# Protein content of black Perigord truffle (Tuber melanosporum) fruit bodies [1-341 of 1367]

Black Perigord truffles, the first Tuber species with a sequenced genome, were sampled as commercially sourced fruit bodies. The fruit bodies were ground, lyophilized and analysed by bottom-up data-independent LC-MS/MS. Identifications drew on a combined protein library from three Tuber genomes.

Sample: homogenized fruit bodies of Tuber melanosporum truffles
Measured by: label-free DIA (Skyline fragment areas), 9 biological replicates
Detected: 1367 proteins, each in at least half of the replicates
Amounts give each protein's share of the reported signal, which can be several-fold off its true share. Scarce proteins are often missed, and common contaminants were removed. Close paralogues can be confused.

GSTUM_00004570001 ((Perigord truffle) hypothetical protein): 37000 ppm; GSTUM_00010075001 ((Perigord truffle) hypothetical protein): 26000 ppm; GSTUM_00003168001 (Superoxide dismutase [Cu-Zn]): 23000 ppm; GSTUAT00006763001 (5-methyltetrahydropteroyltriglutamate--homocysteine S-methyltransferase): 22000 ppm; GSTUM_00011192001 ((Perigord truffle) hypothetical protein): 20000 ppm; GSTUAT00002892001 (Glutamate pyruvate transaminase): 19000 ppm; GSTUM_00008393001 ((Perigord truffle) hypothetical protein): 19000 ppm; GSTUAT00001975001 (Adenosylhomocysteinase): 18000 ppm; GSTUM_00010746001 ((Perigord truffle) hypothetical protein): 18000 ppm; GSTUM_00012080001 ((Perigord truffle) hypothetical protein): 17000 ppm.
GSTUM_00009589001 ((Perigord truffle) hypothetical protein): 16000 ppm; GSTUAT00003219001 (Linoleate 8R-lipoxygenase): 15000 ppm; GSTUAT00005385001 (Uncharacterized protein): 14000 ppm; GSTUAT00005748001 (Flavodoxin-like domain-containing protein): 14000 ppm; GSTUAT00006260001 (Pyruvate decarboxylase): 13000 ppm; MET3 (Sulfate adenylyltransferase): 11000 ppm; GSTUM_00011415001 (Adenosylhomocysteinase): 11000 ppm; GSTUM_00006891001 ((Perigord truffle) hypothetical protein): 10000 ppm; GSTUM_00008562001 (tyrosinase): 9900 ppm; GSTUAT00008566001 (S-adenosylmethionine synthase): 8800 ppm.
GSTUM_00006321001 (Pyruvate decarboxylase): 8600 ppm; C7212DRAFT_300217 (Uncharacterized protein): 8400 ppm; GSTUAT00004671001 (Heat shock 70 kDa protein): 8400 ppm; GSTUM_00005323001 (5-methyltetrahydropteroyltriglutamate--homocysteine S-methyltransferase): 8000 ppm; GSTUAT00006265001 (Serine hydroxymethyltransferase): 8000 ppm; GSTUM_00007051001 ((Perigord truffle) hypothetical protein): 7700 ppm; GSTUM_00005180001 (Malate dehydrogenase): 6800 ppm; GSTUM_00003974001 ((Perigord truffle) hypothetical protein): 6800 ppm; GSTUM_00008561001 ((Perigord truffle) hypothetical protein): 6800 ppm; GSTUM_00004558001 ((Perigord truffle) hypothetical protein): 6700 ppm.
GSTUAT00004616001 (ATP synthase subunit beta): 6500 ppm; GSTUM_00009337001 ((Perigord truffle) hypothetical protein): 6500 ppm; GSTUM_00005271001 (pyridoxal 5'-phosphate synthase (glutamine hydrolyzing)): 6500 ppm; GSTUAT00003179001 (Glyceraldehyde-3-phosphate dehydrogenase): 6300 ppm; GSTUM_00004791001 (peptide-methionine (S)-S-oxide reductase): 6200 ppm; GSTUAT00008872001 (Uncharacterized protein): 6200 ppm; GSTUM_00002002001 ((Perigord truffle) hypothetical protein): 5700 ppm; GSTUAT00007141001 (peptide-methionine (S)-S-oxide reductase): 5500 ppm; GSTUM_00006762001 (Protein disulfide-isomerase): 5400 ppm; GSTUM_00001164001 (Peptide hydrolase): 5100 ppm.
GSTUM_00003850001 ((Perigord truffle) hypothetical protein): 4900 ppm; GSTUM_00004090001 (Glutathione S-transferase omega-like 2): 4800 ppm; GSTUM_00008292001 (Peptide hydrolase): 4700 ppm; GSTUM_00003300001 ((Perigord truffle) hypothetical protein): 4300 ppm; GSTUM_00005193001 (Adenosine kinase): 4100 ppm; GSTUAT00001243001 (Glutamate dehydrogenase): 4100 ppm; GSTUM_00010279001 ((Perigord truffle) hypothetical protein): 4100 ppm; GSTUAT00005350001 (Nucleoside diphosphate kinase): 4000 ppm; GSTUAT00008671001 (ATP synthase subunit alpha): 4000 ppm; GSTUM_00009757001 ((Perigord truffle) hypothetical protein): 3800 ppm.
GSTUM_00006862001 (alcohol dehydrogenase): 3700 ppm; GSTUM_00001751001 ((Perigord truffle) hypothetical protein): 3600 ppm; GSTUAT00008401001 (Transketolase): 3400 ppm; GSTUAT00003157001 (Uncharacterized protein): 3400 ppm; GSTUAT00001931001 (Mannitol-1-phosphate 5-dehydrogenase): 3200 ppm; GSTUAT00006349001 (Enoyl reductase (ER) domain-containing protein): 3100 ppm; GSTUAT00004760001 (6-phosphogluconate dehydrogenase, decarboxylating): 3000 ppm; GSTUM_00002517001 ((Perigord truffle) hypothetical protein): 3000 ppm; GSTUM_00001731001 (Malate dehydrogenase): 3000 ppm; GSTUM_00002364001 ((Perigord truffle) hypothetical protein): 3000 ppm.
GSTUM_00006890001 ((Perigord truffle) hypothetical protein): 2800 ppm; GSTUM_00000035001 (Transaldolase): 2800 ppm; GSTUAT00003875001 (14-3-3 domain-containing protein): 2800 ppm; GSTUAT00000355001 (Catalase): 2700 ppm; GSTUAT00006308001 (Endoplasmic reticulum chaperone BiP): 2700 ppm; GSTUM_00011894001 ((Perigord truffle) hypothetical protein): 2600 ppm; GSTUAT00005931001 (Heat shock protein 60): 2600 ppm; GSTUAT00005837001 (alpha-mannosidase): 2500 ppm; GSTUAT00006845001 (fumarate reductase (NADH)): 2500 ppm; GSTUM_00006237001 ((Perigord truffle) hypothetical protein): 2500 ppm.
GSTUM_00003538001 ((Perigord truffle) hypothetical protein): 2500 ppm; C7212DRAFT_314392 (T6SS Phospholipase effector Tle1-like catalytic domain-containing protein): 2400 ppm; GSTUM_00010358001 ((Perigord truffle) hypothetical protein): 2400 ppm; GSTUAT00005619001 (Malate dehydrogenase): 2400 ppm; GSTUAT00001172001 (Glutathione reductase): 2400 ppm; GSTUM_00012114001 ((Perigord truffle) hypothetical protein): 2400 ppm; GSTUM_00008333001 (alpha-glucosidase): 2400 ppm; C7212DRAFT_334662 (Nucleoside diphosphate kinase): 2300 ppm; GSTUAT00001614001 (Uncharacterized protein): 2300 ppm; GSTUM_00002301001 (Flavin-containing monooxygenase 1): 2300 ppm.
GSTUAT00007200001 (Meiotic expression up-regulated protein 6 PH domain-containing protein): 2200 ppm; GSTUAT00006784001 (Alpha-1,4 glucan phosphorylase): 2100 ppm; C7212DRAFT_304669 (Benzoquinone reductase): 2100 ppm; GSTUAT00003051001 (alpha-glucosidase): 2100 ppm; GSTUAT00001467001 (Cell division control protein 48): 2100 ppm; GSTUAT00000855001 (Malic enzyme): 2100 ppm; GSTUAT00001715001 (Calmodulin): 2000 ppm; GSTUAT00005116001 (Enolase): 2000 ppm; GSTUAT00008544001 (Septin-type G domain-containing protein): 2000 ppm; GSTUM_00008154001 ((Perigord truffle) hypothetical protein): 2000 ppm.
GSTUAT00004813001 (non-chaperonin molecular chaperone ATPase): 2000 ppm; GSTUAT00001335001 (UTP--glucose-1-phosphate uridylyltransferase): 2000 ppm; GSTUAT00007536001 (Transaldolase): 2000 ppm; GSTUM_00011349001 ((Perigord truffle) hypothetical protein): 2000 ppm; GSTUAT00003978001 (Actin): 1900 ppm; GSTUAT00007217001 (Argininosuccinate synthase): 1900 ppm; C7212DRAFT_313919 (HAD-like protein): 1900 ppm; GSTUM_00002784001 ((Perigord truffle) hypothetical protein): 1800 ppm; GSTUM_00002177001 ((Perigord truffle) hypothetical protein): 1800 ppm; C7212DRAFT_339907 (Heme peroxidase): 1800 ppm.
GSTUM_00005604001 ((Perigord truffle) hypothetical protein): 1800 ppm; GSTUAT00005913001 (Tubulin alpha chain): 1800 ppm; GSTUAT00000310001 (Band 7 domain-containing protein): 1700 ppm; GSTUM_00010313001 (Catalase): 1700 ppm; GSTUM_00007281001 ((Perigord truffle) hypothetical protein): 1700 ppm; GSTUM_00008743001 ((Perigord truffle) hypothetical protein): 1700 ppm; GSTUM_00009341001 ((Perigord truffle) hypothetical protein): 1700 ppm; GSTUAT00003220001 (T6SS Phospholipase effector Tle1-like catalytic domain-containing protein): 1700 ppm; GSTUAT00002661001 (Glycogen debranching enzyme): 1600 ppm; GSTUAT00005928001 (Carrier domain-containing protein): 1600 ppm.
GSTUAT00004717001 (Malate dehydrogenase): 1600 ppm; GSTUM_00008355001 ((Perigord truffle) hypothetical protein): 1600 ppm; GSTUM_00000583001 ((Perigord truffle) hypothetical protein): 1600 ppm; GSTUM_00003950001 (Glutathione reductase): 1500 ppm; GSTUAT00005023001 (Mitochondrial genome maintenance protein MGM101): 1500 ppm; GSTUM_00000195001 (UTP--glucose-1-phosphate uridylyltransferase): 1500 ppm; GSTUM_00010867001 ((Perigord truffle) hypothetical protein): 1500 ppm; GSTUM_00003177001 ((Perigord truffle) hypothetical protein): 1500 ppm; C7212DRAFT_366260 (Carbohydrate Esterase Family 4 protein): 1500 ppm; GSTUAT00003443001 (Tubulin beta chain): 1500 ppm.
GSTUM_00008228001 ((Perigord truffle) hypothetical protein): 1500 ppm; GSTUM_00006315001 (Serine hydroxymethyltransferase): 1500 ppm; GSTUAT00005924001 (Plasma membrane ATPase): 1500 ppm; GSTUAT00007406001 (40S ribosomal protein S3): 1500 ppm; GSTUAT00002879001 (Cellobiose dehydrogenase cytochrome domain-containing protein): 1400 ppm; GSTUM_00004607001 ((Perigord truffle) hypothetical protein): 1400 ppm; GSTUM_00006474001 ((Perigord truffle) hypothetical protein): 1400 ppm; GSTUM_00005638001 (phosphogluconate dehydrogenase (NADP(+)-dependent, decarboxylating)): 1400 ppm; GSTUAT00006823001 (10 kDa heat shock protein, mitochondrial): 1400 ppm; GSTUM_00003252001 (Phosphoglycerate kinase): 1400 ppm.
GSTUAT00005772001 (Inositol-1-monophosphatase): 1400 ppm; GSTUM_00006718001 ((Perigord truffle) hypothetical protein): 1300 ppm; GSTUAT00004754001 (ADP/ATP translocase): 1300 ppm; GSTUM_00002324001 ((Perigord truffle) hypothetical protein): 1300 ppm; GSTUM_00009572001 ((Perigord truffle) hypothetical protein): 1300 ppm; GSTUM_00004694001 ((Perigord truffle) hypothetical protein): 1300 ppm; GSTUAT00006400001 (AMP-dependent synthetase/ligase domain-containing protein): 1300 ppm; GSTUAT00007740001 (Ubiquitin-like domain-containing protein): 1300 ppm; GSTUAT00008857001 (Aminopeptidase): 1300 ppm; GSTUAT00005284001 (Small ribosomal subunit protein uS7 domain-containing protein): 1300 ppm.
GSTUM_00001013001 (Glutamine synthetase): 1300 ppm; C7212DRAFT_329695 (Hydrophobic surface binding protein A): 1300 ppm; GSTUAT00006411001 (Elongation factor 2): 1300 ppm; GSTUM_00001433001 (Phosphoglucomutase): 1300 ppm; GSTUM_00011542001 (Mannitol-1-phosphate 5-dehydrogenase): 1200 ppm; GSTUAT00000229001 (Histone H4): 1200 ppm; GSTUAT00008852001 (Peroxidase): 1200 ppm; GSTUM_00008248001 (thioredoxin-dependent peroxiredoxin): 1200 ppm; GSTUAT00002143001 (14-3-3 domain-containing protein): 1200 ppm; GSTUM_00002352001 ((Perigord truffle) hypothetical protein): 1200 ppm.
GSTUM_00010963001 ((Perigord truffle) hypothetical protein): 1200 ppm; C7212DRAFT_231913 (Serine hydroxymethyltransferase): 1100 ppm; GSTUAT00008397001 (Prohibitin): 1100 ppm; GSTUM_00001435001 (Triosephosphate isomerase): 1100 ppm; GSTUAT00001096001 (Phosphoglucomutase): 1100 ppm; GSTUM_00011422001 ((Perigord truffle) hypothetical protein): 1100 ppm; GSTUM_00006538001 ((Perigord truffle) hypothetical protein): 1100 ppm; GSTUM_00004253001 ((Perigord truffle) hypothetical protein): 1100 ppm; GSTUM_00002474001 (ATP synthase subunit beta): 1100 ppm; GSTUM_00009340001 (Cofilin): 1100 ppm.
GSTUAT00001413001 (Vacuolar proton pump subunit B): 1100 ppm; GSTUM_00011095001 (transketolase): 1100 ppm; GSTUAT00006249001 (Piwi domain-containing protein): 1100 ppm; GSTUAT00008701001 (Phytase-like domain-containing protein): 1000 ppm; GSTUAT00005235001 (40S ribosomal protein S18): 1000 ppm; C7212DRAFT_314659 (GroES-like protein): 1000 ppm; GSTUAT00003969001 (GTP cyclohydrolase N-terminal domain-containing protein): 1000 ppm; GSTUAT00002062001 (N-acetyltransferase domain-containing protein): 1000 ppm; GSTUAT00000262001 (GST N-terminal domain-containing protein): 1000 ppm; GSTUM_00002338001 (acetate--CoA ligase): 1000 ppm.
C7212DRAFT_366567 (Chaperonin GroL): 1000 ppm; C7212DRAFT_362954 (CFEM domain-containing protein): 1000 ppm; GSTUM_00001597001 ((Perigord truffle) hypothetical protein): 1000 ppm; GSTUAT00005427001 (C-1-tetrahydrofolate synthase, cytoplasmic): 990 ppm; GSTUAT00002947001 (Phosphoenolpyruvate carboxykinase (ATP)): 990 ppm; GSTUM_00008763001 (ATP-dependent RNA helicase eIF4A): 980 ppm; GSTUAT00005062001 (Isocitrate dehydrogenase [NAD] subunit 2, mitochondrial): 980 ppm; C7212DRAFT_161415 (Glutamate pyruvate transaminase): 970 ppm; GSTUAT00008363001 (Alkaline phosphatase): 970 ppm; GSTUAT00005454001 (Glutamine synthetase): 970 ppm.
GSTUAT00007412001 (Small ribosomal subunit protein uS11): 950 ppm; GSTUM_00005701001 (glycogenin glucosyltransferase): 950 ppm; GSTUAT00001575001 (FAD/NAD(P)-binding domain-containing protein): 940 ppm; C7212DRAFT_232027 (Mitochondrial carrier): 910 ppm; GSTUAT00000521001 (Peptidase M20 dimerisation domain-containing protein): 910 ppm; GSTUAT00004621001 (O-acetylhomoserine aminocarboxypropyltransferase): 890 ppm; GSTUM_00004210001 ((Perigord truffle) hypothetical protein): 880 ppm; GSTUM_00008820001 (fumarate reductase (NADH)): 880 ppm; GSTUAT00004103001 (Fructose-1,6-bisphosphatase): 870 ppm; GSTUM_00005989001 ((Perigord truffle) hypothetical protein): 870 ppm.
GSTUAT00002091001 (Chaperone/heat shock protein Hsp12): 860 ppm; GSTUAT00006170001 (VWFA domain-containing protein): 860 ppm; GSTUM_00003257001 ((Perigord truffle) hypothetical protein): 860 ppm; GSTUM_00000081001 ((Perigord truffle) hypothetical protein): 850 ppm; GSTUM_00008041001 ((Perigord truffle) hypothetical protein): 840 ppm; GSTUM_00010534001 (Cytidine deaminase): 830 ppm; GSTUM_00002612001 ((Perigord truffle) hypothetical protein): 820 ppm; GSTUM_00004053001 ((Perigord truffle) hypothetical protein): 820 ppm; GSTUAT00001712001 (T6SS Phospholipase effector Tle1-like catalytic domain-containing protein): 820 ppm; GSTUM_00011835001 (Ketol-acid reductoisomerase, mitochondrial): 810 ppm.
GSTUAT00001429001 (Tropomyosin): 810 ppm; GSTUAT00001103001 (Fructose-bisphosphate aldolase): 800 ppm; GSTUAT00001568001 (V-type proton ATPase catalytic subunit A): 800 ppm; GSTUAT00007156001 (Formate dehydrogenase): 800 ppm; GSTUAT00001423001 (CCT-beta): 790 ppm; GSTUAT00007809001 (Aconitate hydratase, mitochondrial): 780 ppm; GSTUAT00005964001 (26S proteasome regulatory subunit 6B homolog): 780 ppm; GSTUAT00007513001 (Metallo-beta-lactamase domain-containing protein): 770 ppm; GSTUM_00008462001 ((Perigord truffle) hypothetical protein): 770 ppm; GSTUAT00000921001 (BTB domain-containing protein): 770 ppm.
C7212DRAFT_307997 (Iron-sulfur cluster biogenesis chaperone, mitochondrial): 770 ppm; GSTUM_00004330001 (Aldehyde dehydrogenase): 760 ppm; GSTUM_00006429001 ((Perigord truffle) hypothetical protein): 760 ppm; MCM7 (DNA replication licensing factor MCM7): 760 ppm; C7212DRAFT_299277 (Malate dehydrogenase): 760 ppm; GSTUM_00004391001 ((Perigord truffle) hypothetical protein): 760 ppm; GSTUM_00009058001 (Enolase): 750 ppm; GSTUAT00004306001 (Phosphatidylserine decarboxylase): 750 ppm; GSTUM_00008874001 (S-adenosylmethionine synthase): 740 ppm; GSTUM_00005461001 ((Perigord truffle) hypothetical protein): 730 ppm.
GSTUAT00005914001 (Uncharacterized protein): 730 ppm; C7212DRAFT_306829 (Phosphoenolpyruvate carboxykinase (ATP)): 730 ppm; GSTUM_00002433001 (UDP-N-acetylglucosamine diphosphorylase): 730 ppm; GSTUM_00004021001 (Glutamate dehydrogenase): 730 ppm; GSTUAT00003449001 (ABM domain-containing protein): 720 ppm; GSTUAT00001148001 (GTP-binding protein rhoA): 720 ppm; GSTUM_00000686001 ((Perigord truffle) hypothetical protein): 720 ppm; GSTUM_00005850001 (Alpha-1,4 glucan phosphorylase): 710 ppm; GSTUM_00000199001 ((Perigord truffle) hypothetical protein): 700 ppm; GSTUAT00007608001 (Peptidase A1 domain-containing protein): 700 ppm.
C7212DRAFT_308349 (Heat shock protein 70): 700 ppm; GSTUAT00001812001 (inositol-3-phosphate synthase): 700 ppm; GSTUAT00002616001 (Citrate synthase): 690 ppm; GSTUAT00003067001 (K Homology domain-containing protein): 690 ppm; GSTUAT00007238001 (Cytochrome b5 heme-binding domain-containing protein): 690 ppm; C7212DRAFT_180040 (Peptide hydrolase): 680 ppm; GSTUAT00000862001 (WSC domain-containing protein): 680 ppm; GSTUAT00007735001 (T-complex protein 1 subunit gamma): 680 ppm; GSTUM_00002616001 ((Perigord truffle) hypothetical protein): 680 ppm; C7212DRAFT_323947 (GMC oxidoreductase): 670 ppm.
GSTUAT00005705001 (calcium/calmodulin-dependent protein kinase): 670 ppm; C7212DRAFT_358247 (Transketolase): 670 ppm; GSTUM_00005405001 (inositol-3-phosphate synthase): 670 ppm; GSTUM_00002935001 ((Perigord truffle) hypothetical protein): 660 ppm; C7212DRAFT_299786 (Glycosyltransferase Family 4 protein): 660 ppm; GSTUAT00004740001 (ATP citrate synthase): 650 ppm; GSTUM_00012085001 (Small COPII coat GTPase SAR1): 650 ppm; C7212DRAFT_359382 (Uncharacterized protein): 650 ppm; GSTUAT00003180001 (Uncharacterized protein): 650 ppm; GSTUM_00004007001 ((Perigord truffle) hypothetical protein): 640 ppm.
GSTUAT00001868001 (Piwi domain-containing protein): 640 ppm; GSTUM_00007439001 (Dihydrolipoyl dehydrogenase): 630 ppm; GSTUAT00003177001 (Dihydrolipoamide acetyltransferase component of pyruvate dehydrogenase complex): 630 ppm; GSTUM_00002851001 ((Perigord truffle) hypothetical protein): 630 ppm; C7212DRAFT_311367 (Malate dehydrogenase): 630 ppm; GSTUAT00000114001 (Proteasome subunit beta): 630 ppm; C7212DRAFT_231598 (Protein phosphatase 2C homolog 2): 620 ppm; GSTUM_00005424001 ((Perigord truffle) hypothetical protein): 620 ppm; C7212DRAFT_283414 (Peptide hydrolase): 620 ppm; GSTUAT00004609001 (Aminopeptidase): 620 ppm.
GSTUAT00004102001 (Superoxide dismutase): 620 ppm; C7212DRAFT_330602 (Superoxide dismutase [Cu-Zn]): 620 ppm; GSTUAT00003038001 (Glucose-methanol-choline oxidoreductase N-terminal domain-containing protein): 610 ppm; GSTUAT00006405001 (Peroxisomal hydratase-dehydrogenase-epimerase): 610 ppm; GSTUAT00001960001 (Obg-like ATPase 1): 600 ppm; GSTUM_00000546001 (4-hydroxyphenylpyruvate dioxygenase): 590 ppm; GSTUAT00002774001 (thioredoxin-dependent peroxiredoxin): 590 ppm; C7212DRAFT_312258 (5-methyltetrahydropteroyltriglutamate--homocysteine S-methyltransferase): 580 ppm; C7212DRAFT_333980 (Glutathione S-transferase omega-like 2): 580 ppm; GSTUAT00001562001 (Rho GDP-dissociation inhibitor): 580 ppm.
C7212DRAFT_307496 (RRM domain-containing protein): 580 ppm; GSTUAT00008909001 (Clp R domain-containing protein): 580 ppm; GSTUAT00002024001 (Cupin type-1 domain-containing protein): 580 ppm; GSTUAT00001907001 (TauD/TfdA-like domain-containing protein): 570 ppm; GSTUAT00007467001 (Cysteine synthase 1): 570 ppm; GSTUAT00003966001 (tyrosinase): 570 ppm; GSTUAT00003160001 (FMN hydroxy acid dehydrogenase domain-containing protein): 560 ppm; GSTUAT00002246001 (MGS-like domain-containing protein): 560 ppm; GSTUAT00007944001 (Enoyl reductase (ER) domain-containing protein): 560 ppm; GSTUAT00004373001 (40S ribosomal protein S21): 560 ppm.
GSTUAT00001407001 (Branched-chain-amino-acid aminotransferase): 560 ppm; GSTUAT00005521001 (Trehalose-6-phosphate synthase): 560 ppm; GSTUAT00008241001 (RRM domain-containing protein): 560 ppm; GSTUAT00004021001 (Calponin-homology (CH) domain-containing protein): 560 ppm; GSTUM_00001755001 ((Perigord truffle) hypothetical protein): 560 ppm; GSTUM_00003447001 (acetyl-CoA C-acetyltransferase): 550 ppm; C7212DRAFT_321234 (Adenosylhomocysteinase): 550 ppm; GSTUAT00006439001 (Aspartate aminotransferase): 550 ppm; GSTUM_00004387001 (Probable quinone oxidoreductase): 550 ppm; GSTUAT00004127001 (peptidylprolyl isomerase): 540 ppm.
GSTUAT00001672001 (Phosphoacetylglucosamine mutase): 540 ppm; GSTUM_00007541001 ((Perigord truffle) hypothetical protein): 540 ppm; GSTUAT00002224001 (2,3-bisphosphoglycerate-independent phosphoglycerate mutase): 540 ppm; GSTUM_00002465001 (Aminopeptidase): 540 ppm; GSTUAT00004447001 (Uncharacterized protein): 540 ppm; GSTUM_00010016001 (Sulfite reductase [NADPH] subunit beta): 530 ppm; GSTUAT00003162001 (Peptidase M3A/M3B catalytic domain-containing protein): 530 ppm; GSTUAT00006671001 (aspartyl aminopeptidase): 530 ppm; GSTUAT00003190001 (Multifunctional fusion protein): 520 ppm; GSTUM_00004922001 ((Perigord truffle) hypothetical protein): 520 ppm.
RPS1 (Small ribosomal subunit protein eS1): 520 ppm; GSTUM_00009915001 (40S ribosomal protein S8): 520 ppm; GSTUAT00007158001 (Nuclear movement protein nudC): 510 ppm; GSTUAT00003106001 (Phosphatase PP2A regulatory subunit A/Splicing factor 3B subunit 1-like HEAT repeat domain-containing protein): 510 ppm; C7212DRAFT_233155 (Sulfite reductase [NADPH] subunit beta): 510 ppm; GSTUAT00006923001 (Large ribosomal subunit protein uL18 C-terminal eukaryotes domain-containing protein): 510 ppm; GSTUAT00002150001 (UBX domain-containing protein): 500 ppm; GSTUAT00004269001 (Hydantoinase B/oxoprolinase domain-containing protein): 500 ppm; GSTUAT00000042001 (Sulfite reductase [NADPH] subunit beta): 500 ppm; C7212DRAFT_342621 (Thioredoxin-domain-containing protein): 500 ppm.
GSTUM_00010410001 (Proteasome subunit alpha type): 500 ppm; GSTUM_00004665001 ((Perigord truffle) hypothetical protein): 490 ppm; GSTUAT00002700001 (NmrA-like domain-containing protein): 490 ppm; GSTUM_00008606001 (2-oxoglutarate reductase): 490 ppm; RPS0 (Small ribosomal subunit protein uS2): 490 ppm; GSTUAT00006025001 (Endonuclease): 480 ppm; GSTUM_00006317001 ((Perigord truffle) hypothetical protein): 480 ppm; GSTUAT00008315001 (Cleavage and polyadenylation specificity factor subunit 5): 480 ppm; GSTUAT00001758001 (Small ribosomal subunit protein uS5): 480 ppm; C7212DRAFT_332332 (Uncharacterized protein): 480 ppm.
GSTUAT00001329001 (Tricalbin): 480 ppm; GSTUAT00003056001 (Cyanovirin-N domain-containing protein): 480 ppm; GSTUM_00001197001 (Non-histone chromosomal protein 6): 470 ppm; C7212DRAFT_172472 (tyrosinase): 470 ppm; GSTUAT00006371001 (Calcipressin): 470 ppm; GSTUM_00009419001 (40S ribosomal protein S21): 470 ppm; GSTUAT00008600001 (acetyl-CoA C-acetyltransferase): 460 ppm; GSTUAT00005692001 (methylmalonate-semialdehyde dehydrogenase (CoA acylating)): 460 ppm; GSTUM_00000499001 ((Perigord truffle) hypothetical protein): 460 ppm; AMPP (Probable Xaa-Pro aminopeptidase P): 460 ppm.
GSTUM_00009912001 (Aminopeptidase): 450 ppm; C7212DRAFT_309346 (Glutamate dehydrogenase): 450 ppm; GSTUAT00008115001 (Glycine cleavage system P protein): 450 ppm; GSTUAT00003703001 (Protein disulfide-isomerase): 450 ppm; GSTUAT00007753001 (40S ribosomal protein S28): 450 ppm; GSTUAT00003063001 (Pyruvate kinase): 450 ppm; GSTUM_00000988001 (Saccharopine dehydrogenase [NADP(+), L-glutamate-forming]): 450 ppm; GSTUM_00003549001 ((Perigord truffle) hypothetical protein): 450 ppm; GSTUAT00006359001 (Acetyl-coenzyme A synthetase): 450 ppm; GSTUAT00008556001 (DUF7707 domain-containing protein): 450 ppm.
C7212DRAFT_346241 (Enterotoxin): 450 ppm.

Many of the most abundant entries are still annotated only as hypothetical proteins of this species, reflecting limited functional annotation of the genome. Pyruvate decarboxylase and alcohol dehydrogenase are both prominent. These enzymes convert pyruvate and keto acids to aldehydes and alcohols, the kind of compounds found among truffle volatiles.